## PA4503 (Probable permease of ABC transporter) in Pseudomonas aeruginosa

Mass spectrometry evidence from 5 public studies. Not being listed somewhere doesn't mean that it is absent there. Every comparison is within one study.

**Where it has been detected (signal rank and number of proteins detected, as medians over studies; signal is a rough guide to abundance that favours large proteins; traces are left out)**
- cultured cells	no. 1400 of 3800 (3 studies, 1000 to 1500)
- cultured cells (Pseudomonas aeruginosa with Pseudomonas phage WCHPA-P1)	no. 2300 of 3400 (1 study)

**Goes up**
- Pseudomonas aeruginosa clinical isolate LESB58 grown in cation-adjusted Mueller-Hinton broth; piperacillin (4 h) vs untreated 4 h control: 1.7× (n=4)
- Pseudomonas aeruginosa cultured in LB medium to early stationary phase; oxaborole-resistant mutant 10 vs wild type: 1.6× (n=4)